Heat shock protein 20 (TCDM_14195) in Trypanosoma cruzi

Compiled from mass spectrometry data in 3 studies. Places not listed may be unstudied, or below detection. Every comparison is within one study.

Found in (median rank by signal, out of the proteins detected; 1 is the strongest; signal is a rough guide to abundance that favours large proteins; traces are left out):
  cultured cells — #310 of 1900 (1 study)
  cultured cells — #430 of 3200 (3 studies, 290 to 970)
  cultured cells (Trypanosoma cruzi with Rattus norvegicus) — #650 of 3100 (1 study)

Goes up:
  Trypanosoma cruzi Sylvio X10 amastigotes purified from infected H9-C2 cardiomyocyte cultures vs Trypanosoma cruzi Sylvio X10 epimastigotes from axenic culture | amastigotes vs epimastigotes | 1.5x (n=4)

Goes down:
  Trypanosoma cruzi Sylvio X10 cell culture-derived trypomastigotes from infected H9-C2 cardiomyocyte cultures vs Trypanosoma cruzi Sylvio X10 epimastigotes from axenic culture | cell-derived trypomastigotes vs epimastigotes | 1.8x (n=4)